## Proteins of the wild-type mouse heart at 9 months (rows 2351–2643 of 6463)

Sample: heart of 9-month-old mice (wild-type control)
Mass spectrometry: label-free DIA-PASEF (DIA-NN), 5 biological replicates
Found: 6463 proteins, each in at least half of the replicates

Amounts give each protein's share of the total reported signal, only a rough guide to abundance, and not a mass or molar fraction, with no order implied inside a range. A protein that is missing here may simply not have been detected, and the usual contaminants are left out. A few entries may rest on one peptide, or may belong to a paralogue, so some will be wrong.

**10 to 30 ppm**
gene name	accession	name
Abcb1a	P21447	ATP-dependent translocase ABCB1
Abcd1	P48410	ATP-binding cassette sub-family D member 1
Acot1	O55137	Acyl-coenzyme A thioesterase 1
Acot11	Q8VHQ9	Acyl-coenzyme A thioesterase 11
Actr10	Q9QZB7	Actin-related protein 10
Adam10	O35598	Disintegrin and metalloproteinase domain-containing protein 10
Aga	Q64191	N(4)-(beta-N-acetylglucosaminyl)-L-asparaginase
Ahnak2	A0A7N9VR94	AHNAK nucleoprotein 2
Aip	O08915	AH receptor-interacting protein
Aldh16a1	Q571I9	Aldehyde dehydrogenase family 16 member A1
Alyref	O08583	THO complex subunit 4
Ambp	Q07456	Protein AMBP
Ampd2	Q9DBT5	AMP deaminase 2
Ankfy1	Q810B6	Rabankyrin-5
Aox3	G3X982	Aldehyde oxidase 3
Arf4	P61750	ADP-ribosylation factor 4
Arfgef1	G3X9K3	Brefeldin A-inhibited guanine nucleotide-exchange protein 1
Arhgdib	Q61599	Rho GDP-dissociation inhibitor 2
Arih1	Q9Z1K5	E3 ubiquitin-protein ligase ARIH1
Armt1	A6H630	Damage-control phosphatase ARMT1
Art4	Q9CRA0	Ecto-ADP-ribosyltransferase 4
Aspscr1	Q8VBT9	Tether containing UBX domain for GLUT4
Atp4a	Q64436	Potassium-transporting ATPase alpha chain 1
Atp6v0a1	Q9Z1G4	V-type proton ATPase 116 kDa subunit a 1
Atp6v0d1	P51863	V-type proton ATPase subunit d 1
Bcap29	Q61334	B-cell receptor-associated protein 29
Bcap31	Q61335	B-cell receptor-associated protein 31
Bckdk	O55028	Branched-chain alpha-ketoacid dehydrogenase kinase
Bclaf1	Q8K019	Bcl-2-associated transcription factor 1
Bin1	O08539	Myc box-dependent-interacting protein 1
Bnip3	O55003	BCL2/adenovirus E1B 19 kDa protein-interacting protein 3
Brcc3	P46737	Lys-63-specific deubiquitinase BRCC36
Bub3	Q9WVA3	Mitotic checkpoint protein BUB3
Bzw1	Q9CQC6	eIF5-mimic protein 2
C030006K11Rik	Q9D1W4	RIKEN cDNA C030006K11 gene
C8g	Q8VCG4	Complement component C8 gamma chain
Ca4	Q64444	Carbonic anhydrase 4
Camk2g	Q923T9	Calcium/calmodulin-dependent protein kinase type II subunit gamma
Capza1	P47753	F-actin-capping protein subunit alpha-1
Ccar1	Q8CH18	Cell division cycle and apoptosis regulator protein 1
Ccdc25	Q78PG9	Coiled-coil domain-containing protein 25
Ccdc47	Q9D024	PAT complex subunit CCDC47
Ccdc93	Q7TQK5	Coiled-coil domain-containing protein 93
Ccs	Q9WU84	Copper chaperone for superoxide dismutase
Cd38	P56528	ADP-ribosyl cyclase/cyclic ADP-ribose hydrolase 1
Cd48	P18181	CD48 antigen
Cd5l	Q9QWK4	CD5 antigen-like
Cds2	Q99L43	Phosphatidate cytidylyltransferase 2
Celf1	P28659	CUGBP Elav-like family member 1
Chchd1	Q9CQA6	Small ribosomal subunit protein mS37
Chkb	O55229	Choline/ethanolamine kinase
Clasp2	Q8BRT1	CLIP-associating protein 2
Cmas	Q99KK2	N-acylneuraminate cytidylyltransferase
Cnn3	Q9DAW9	Calponin-3
Cog7	Q3UM29	Conserved oligomeric Golgi complex subunit 7
Cope	O89079	Coatomer subunit epsilon
Cops7a	Q9CZ04	COP9 signalosome complex subunit 7a
Cops8	Q8VBV7	COP9 signalosome complex subunit 8
Cpa3	P15089	Mast cell carboxypeptidase A
Cpped1	Q8BFS6	Serine/threonine-protein phosphatase CPPED1
Cpsf6	Q6NVF9	Cleavage and polyadenylation specificity factor subunit 6
Creg1	O88668	Protein CREG1
Cript	O70333	Cysteine-rich PDZ-binding protein
Cryl1	Q99KP3	Lambda-crystallin homolog
Csnk1a1	Q8BK63	Casein kinase I isoform alpha
Cst3	P21460	Cystatin-C
Cyp17a1	P27786	Steroid 17-alpha-hydroxylase/17,20 lyase
Cyp27a1	Q9DBG1	Sterol 26-hydroxylase, mitochondrial
Cyp2d22	Q91W87	Cytochrome P450
Daam1	Q8BPM0	Disheveled-associated activator of morphogenesis 1
Dazap1	Q9JII5	DAZ-associated protein 1
Dcun1d2	Q8BZJ7	DCN1-like protein 2
Ddah1	Q9CWS0	N(G),N(G)-dimethylarginine dimethylaminohydrolase 1
Dffa	O54786	DNA fragmentation factor subunit alpha
Dhx30	Q99PU8	ATP-dependent RNA helicase DHX30
Dip2c	B2RQ71	Dip2c protein
Dnah7b	A0A087WPC9	Dynein, axonemal, heavy chain 7B
Dnajb2	Q9QYI5	DnaJ homolog subfamily B member 2
Dnajc19	Q9CQV7	Mitochondrial import inner membrane translocase subunit TIM14
Drg1	P32233	Developmentally-regulated GTP-binding protein 1
Dync1li2	Q6PDL0	Cytoplasmic dynein 1 light intermediate chain 2
Ecm1	Q61508	Extracellular matrix protein 1
Eef1e1	Q9D1M4	Eukaryotic translation elongation factor 1 epsilon-1
Eif2a	Q8BJW6	Eukaryotic translation initiation factor 2A
Eif2b5	Q8CHW4	Translation initiation factor eIF2B subunit epsilon
Eif3m	Q99JX4	Eukaryotic translation initiation factor 3 subunit M
Eif4g3	Q80XI3	Eukaryotic translation initiation factor 4 gamma 3
Elac2	Q80Y81	Zinc phosphodiesterase ELAC protein 2
Emc3	Q99KI3	ER membrane protein complex subunit 3
Endod1	Q8C522	Endonuclease domain-containing 1 protein
Eng	Q63961	Endoglin
Entpd1	P55772	Ectonucleoside triphosphate diphosphohydrolase 1
Epb41l3	Q9WV92	Band 4.1-like protein 3
Erlin2	Q8BFZ9	Erlin-2
F10	O88947	Coagulation factor X
F5	O88783	Coagulation factor V
Fam107b	Q3TGF2	Protein FAM107B
Fdx2	Q9CPW2	Ferredoxin-2, mitochondrial
Fkbp2	P45878	Peptidyl-prolyl cis-trans isomerase FKBP2
Fkbp8	O35465	Peptidyl-prolyl cis-trans isomerase FKBP8
Fnta	Q61239	Protein farnesyltransferase/geranylgeranyltransferase type-1 subunit alpha
Fryl	F8VQ05	FRY like transcription coactivator
Fscn1	Q61553	Fascin
Gfpt1	P47856	Glutamine--fructose-6-phosphate aminotransferase [isomerizing] 1
Gga1	Q8R0H9	ADP-ribosylation factor-binding protein GGA1
Glb1	P23780	Beta-galactosidase
Glrx5	Q80Y14	Glutaredoxin-related protein 5, mitochondrial
Glyat	Q91XE0	Glycine N-acyltransferase
Gng5	Q80SZ7	Guanine nucleotide-binding protein G(I)/G(S)/G(O) subunit gamma-5
Gnl1	P36916	Guanine nucleotide-binding protein-like 1
Gnpda1	O88958	Glucosamine-6-phosphate deaminase 1
Gns	Q8BFR4	N-acetylglucosamine-6-sulfatase
Golga2	Q921M4	Golgin subfamily A member 2
Gucy1a1	Q9ERL9	Guanylate cyclase soluble subunit alpha-1
Hbs1l	Q69ZS7	HBS1-like protein
HC	A0A0F7QZE4	MAb 110 heavy chain
Hcls1	P49710	Hematopoietic lineage cell-specific protein
Hexa	P29416	Beta-hexosaminidase subunit alpha
Hm13	Q9D8V0	Signal peptide peptidase
Hnmt	Q91VF2	Histamine N-methyltransferase
Hpcal1	P62748	Hippocalcin-like protein 1
Hsd17b12	O70503	Very-long-chain 3-oxoacyl-CoA reductase
Htt	P42859	Huntingtin
Icam1	P13597	Intercellular adhesion molecule 1
Icam2	P35330	Intercellular adhesion molecule 2
Ighg1	P01868	Ig gamma-1 chain C region secreted form
Iigp1	Q9QZ85	Interferon-inducible GTPase 1
Impa2	Q91UZ5	Inositol monophosphatase 2
Inmt	P40936	Indolethylamine N-methyltransferase
Inpp1	P49442	Inositol polyphosphate 1-phosphatase
Irf2bp2	E9Q1P8	Interferon regulatory factor 2-binding protein 2
Itga2b	Q9QUM0	Integrin alpha-IIb
Itpr1	P11881	Inositol 1,4,5-trisphosphate-gated calcium channel ITPR1
Jchain	P01592	Immunoglobulin J chain
Kif1b	Q60575	Kinesin-like protein KIF1B
Klkb1	P26262	Plasma kallikrein
Kras	P32883	GTPase KRas
Lamp1	P11438	Lysosome-associated membrane glycoprotein 1
Lamtor3	O88653	Ragulator complex protein LAMTOR3
Lancl2	Q9JJK2	LanC-like protein 2
Lifr	P42703	Leukemia inhibitory factor receptor
Lima1	Q9ERG0	LIM domain and actin-binding protein 1
Lonp2	Q9DBN5	Lon protease homolog 2, peroxisomal
Lpcat3	Q91V01	Lysophospholipid acyltransferase 5
Lrrfip2	Q91WK0	Leucine-rich repeat flightless-interacting protein 2
Ltf	P08071	Lactotransferrin
Man1a1	P45700	Mannosyl-oligosaccharide 1,2-alpha-mannosidase IA
Man2a1	P27046	Alpha-mannosidase 2
Mcm4	P49717	DNA replication licensing factor MCM4
Mcm6	P97311	DNA replication licensing factor MCM6
Mettl26	Q9DCS2	Methyltransferase-like 26
Mgst1	Q91VS7	Microsomal glutathione S-transferase 1
Miga2	Q8BK03	Mitoguardin 2
Mink1	Q9JM52	Misshapen-like kinase 1
Mrpl11	Q9CQF0	Large ribosomal subunit protein uL11m
Mrpl18	Q9CQL5	Large ribosomal subunit protein uL18m
Mrpl23	O35972	Large ribosomal subunit protein uL23m
Mrpl35	Q9CQL6	Large ribosomal subunit protein bL35m
Mrpl49	Q9CQ40	Large ribosomal subunit protein mL49
Mrps14	Q9CR88	Small ribosomal subunit protein uS14m
Mrps16	Q9CPX7	Small ribosomal subunit protein bS16m
Mrps18b	Q99N84	Small ribosomal subunit protein mS40
Mrps24	Q9CQV5	Small ribosomal subunit protein uS3m
Mrps25	Q9D125	Small ribosomal subunit protein mS25
Mtif2	Q91YJ5	Translation initiation factor IF-2, mitochondrial
Mttp	O08601	Microsomal triglyceride transfer protein large subunit
Mtus1	Q5HZI1	Microtubule-associated tumor suppressor 1 homolog
Mug2	P28666	Murinoglobulin-2
Mup20	Q5FW60	Major urinary protein 20
Myl7	Q9QVP4	Myosin regulatory light chain 2, atrial isoform
Naa10	Q9QY36	N-alpha-acetyltransferase 10
Nap1l1	P28656	Nucleosome assembly protein 1-like 1
Napg	Q9CWZ7	Gamma-soluble NSF attachment protein
Ndufa1	O35683	NADH dehydrogenase [ubiquinone] 1 alpha subcomplex subunit 1
Niban2	Q8R1F1	Protein Niban 2
Nppa	P05125	Natriuretic peptides A
Nt5c	Q9JM14	5'(3')-deoxyribonucleotidase, cytosolic type
Nudt21	Q9CQF3	Cleavage and polyadenylation specificity factor subunit 5
Nup107	Q8BH74	Nuclear pore complex protein Nup107
Nup153	E9Q3G8	Nuclear pore complex protein Nup153
Nup62	Q63850	Nuclear pore glycoprotein p62
Oga	Q9EQQ9	Protein O-GlcNAcase
Optn	Q8K3K8	Optineurin
Osbpl8	B9EJ86	Oxysterol-binding protein-related protein 8
Oxld1	Q9CR10	Oxidoreductase-like domain-containing protein 1
Papss2	O88428	Bifunctional 3'-phosphoadenosine 5'-phosphosulfate synthase 2
Parp3	Q3ULW8	Protein mono-ADP-ribosyltransferase PARP3
Pbxip1	Q3TVI8	Pre-B-cell leukemia transcription factor-interacting protein 1
Pcp4l1	Q6W8Q3	Purkinje cell protein 4-like protein 1
Pdap1	Q3UHX2	28 kDa heat- and acid-stable phosphoprotein
Pdxdc1	Q99K01	Pyridoxal-dependent decarboxylase domain-containing protein 1
Pgrmc2	Q80UU9	Membrane-associated progesterone receptor component 2
Phospho1	Q8R2H9	Phosphoethanolamine/phosphocholine phosphatase
Pi4k2a	Q2TBE6	Phosphatidylinositol 4-kinase type 2-alpha
Plbd2	Q3TCN2	Putative phospholipase B-like 2
Plcg1	Q62077	1-phosphatidylinositol 4,5-bisphosphate phosphodiesterase gamma-1
Plk1	Q07832	Serine/threonine-protein kinase PLK1
Plp2	Q9R1Q7	Proteolipid protein 2
Polr2a	P08775	DNA-directed RNA polymerase II subunit RPB1
Ppfibp1	Q8C8U0	Liprin-beta-1
Ppil1	Q9D0W5	Peptidyl-prolyl cis-trans isomerase-like 1
Ppl	Q9R269	Periplakin
Ppm1g	Q61074	Protein phosphatase 1G
Ppp1r13l	Q5I1X5	RelA-associated inhibitor
Prrc2a	Q7TSC1	Protein PRRC2A
Psmb10	O35955	Proteasome subunit beta type-10
Ptgis	O35074	Prostacyclin synthase
Ptk2	P34152	Focal adhesion kinase 1
Ptk2b	Q9QVP9	Protein-tyrosine kinase 2-beta
Ptma	P26350	Prothymosin alpha
Ptprm	P28828	Receptor-type tyrosine-protein phosphatase mu
Pts	Q9R1Z7	6-pyruvoyl tetrahydrobiopterin synthase
Pycard	Q9EPB4	Apoptosis-associated speck-like protein containing a CARD
Pycr3	Q9DCC4	Pyrroline-5-carboxylate reductase 3
Q8C6Y2	Q8C6Y2	Amino acid permease/ SLC12A domain-containing protein
Ranbp3	Q9CT10	Ran-binding protein 3
Raph1	F2Z3U3	Ras association (RalGDS/AF-6) and pleckstrin homology domains 1
Rasa3	Q60790	Ras GTPase-activating protein 3
Rbbp9	O88851	Serine hydrolase RBBP9
Rbm14	Q8C2Q3	RNA-binding protein 14
Rbm25	B2RY56	RNA-binding protein 25
Rbm39	Q8VH51	RNA-binding protein 39
Rbp4	Q00724	Retinol-binding protein 4
Rcn1	Q05186	Reticulocalbin-1
Rcn2	Q8BP92	Reticulocalbin-2
Rpl36	P47964	Large ribosomal subunit protein eL36
Rps24	P62849	Small ribosomal subunit protein eS24
Rps27l	Q6ZWY3	Small ribosomal subunit protein eS27-like
Rufy1	Q8BIJ7	RUN and FYVE domain-containing protein 1
Sart1	Q9Z315	U4/U6.U5 tri-snRNP-associated protein 1
Scrib	Q80U72	Protein scribble homolog
Sdhaf2	Q8C6I2	Succinate dehydrogenase assembly factor 2, mitochondrial
Sec61a1	P61620	Protein transport protein Sec61 subunit alpha isoform 1
Sec63	Q8VHE0	Translocation protein SEC63 homolog
Sephs2	P97364	Selenide, water dikinase 2
Sfxn3	Q91V61	Sideroflexin-3
Sh3kbp1	Q8R550	SH3 domain-containing kinase-binding protein 1
Sirpa	P97797	Tyrosine-protein phosphatase non-receptor type substrate 1
Slc12a4	Q9JIS8	Solute carrier family 12 member 4
Slc25a15	Q9WVD5	Mitochondrial ornithine transporter 1
Slc25a35	Q5SWT3	Solute carrier family 25 member 35
Smim12	Q78RX3	Small integral membrane protein 12
Smu1	Q3UKJ7	WD40 repeat-containing protein SMU1
Snrnp70	Q62376	U1 small nuclear ribonucleoprotein 70 kDa
Snrpa	Q62189	U1 small nuclear ribonucleoprotein A
Snx6	Q6P8X1	Sorting nexin-6
Snx9	Q91VH2	Sorting nexin-9
Sp100	O35892	Nuclear autoantigen Sp-100
Srp54	P14576	Signal recognition particle subunit SRP54
Srp68	Q8BMA6	Signal recognition particle subunit SRP68
Srp72	F8VQC1	Signal recognition particle subunit SRP72
Srpra	Q9DBG7	Signal recognition particle receptor subunit alpha
Srprb	P47758	Signal recognition particle receptor subunit beta
Srrt	Q99MR6	Serrate RNA effector molecule homolog
Ssrp1	Q08943	FACT complex subunit SSRP1
Steap3	Q8CI59	Metalloreductase STEAP3
Stim1	P70302	Stromal interaction molecule 1
Sun1	Q9D666	SUN domain-containing protein 1
Supt5h	O55201	Transcription elongation factor SPT5
Surf1	P09925	Surfeit locus protein 1
Synj1	Q8CHC4	Synaptojanin-1
Tbc1d9b	Q5SVR0	TBC1 domain family member 9B
Tcof1	O08784	Treacle protein
Tefm	Q5SSK3	Transcription elongation factor, mitochondrial
Tgfbi	P82198	Transforming growth factor-beta-induced protein ig-h3
Tigar	Q8BZA9	Fructose-2,6-bisphosphatase TIGAR
Tmem186	Q9CR76	Transmembrane protein 186
Tmem205	Q91XE8	Transmembrane protein 205
Tmem33	Q9CR67	Transmembrane protein 33
Tomm34	Q9CYG7	Mitochondrial import receptor subunit TOM34
Tor1aip2	Q8BYU6	Torsin-1A-interacting protein 2
Tpmt	O55060	Thiopurine S-methyltransferase
Tpp1	O89023	Tripeptidyl-peptidase 1
Tra2b	P62996	Transformer-2 protein homolog beta
Trmt10c	Q3UFY8	tRNA methyltransferase 10 homolog C
Tubb1	A2AQ07	Tubulin beta-1 chain
U2af2	P26369	Splicing factor U2AF 65 kDa subunit
U2surp	Q6NV83	U2 snRNP-associated SURP motif-containing protein
Uba2	Q9Z1F9	SUMO-activating enzyme subunit 2
Ube2z	Q3UE37	Ubiquitin-conjugating enzyme E2 Z
Ube3c	Q80U95	Ubiquitin-protein ligase E3C
Ufd1	P70362	Ubiquitin recognition factor in ER-associated degradation protein 1
Usp10	P52479	Ubiquitin carboxyl-terminal hydrolase 10
Vasp	P70460	Vasodilator-stimulated phosphoprotein
Vcam1	P29533	Vascular cell adhesion protein 1
Vps11	Q91W86	Vacuolar protein sorting-associated protein 11 homolog
Vps16	Q920Q4	Vacuolar protein sorting-associated protein 16 homolog
Vps26b	Q8C0E2	Vacuolar protein sorting-associated protein 26B
Vps41	Q5KU39	Vacuolar protein sorting-associated protein 41 homolog
Vps45	P97390	Vacuolar protein sorting-associated protein 45
Washc5	Q8C2E7	WASH complex subunit 5
Wasl	Q91YD9	Actin nucleation-promoting factor WASL
Zpr1	Q62384	Zinc finger protein ZPR1